Ntf-2, NTF2-related export protein, Drosophila melanogaster

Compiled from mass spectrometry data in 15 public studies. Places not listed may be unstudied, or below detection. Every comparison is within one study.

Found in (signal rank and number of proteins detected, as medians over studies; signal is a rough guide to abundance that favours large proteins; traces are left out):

* S2 cells (Drosophila melanogaster with Cricket paralysis virus) — #170 of 1400 (1 study)
* S2 cells — #190 of 1400 (1 study)
* prepupa — #610 of 6900 (1 study)
* testis — #760 of 5700 (1 study)
* larva — #740 of 5100 (2 studies, 340 to 1100)
* head — #980 of 5300 (3 studies, 920 to 1600)
* S2R+ cells — #1100 of 4200 (1 study)
* whole body — #980 of 3100 (3 studies, 940 to 1200)
* midgut — #910 of 1900 (2 studies, 890 to 920)
* embryo — #890 of 1600 (1 study)

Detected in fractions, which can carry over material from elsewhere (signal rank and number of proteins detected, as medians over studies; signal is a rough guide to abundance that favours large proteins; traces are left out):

* L2-4 cells, cytoplasm — #190 of 3300 (1 study)
* L2-4 cells, membranes — #210 of 3900 (1 study)
* L2-4 cells, soluble nuclear extract — #300 of 3800 (1 study)
* L2-4 cells, chromatin — #360 of 3400 (1 study)
* brain, mitochondria — #530 of 2000 (1 study)